# S-formylglutathione hydrolase (LOC107922353), Gossypium hirsutum

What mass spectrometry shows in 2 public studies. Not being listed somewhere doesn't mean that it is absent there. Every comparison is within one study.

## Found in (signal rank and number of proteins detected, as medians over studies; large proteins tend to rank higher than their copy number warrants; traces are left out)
* pollen, uninucleate microspore stage  rank 140 of 4400 (1 study)
* pollen, tetrad stage  rank 140 of 4400 (1 study)
* pollen, binucleate microspore stage  rank 210 of 4500 (1 study)
* mature pollen  rank 330 of 4400 (1 study)
* anther  rank 310 of 3100 (1 study)
* leaf  rank 660 of 3000 (1 study)
* pollen  rank 530 of 810 (1 study)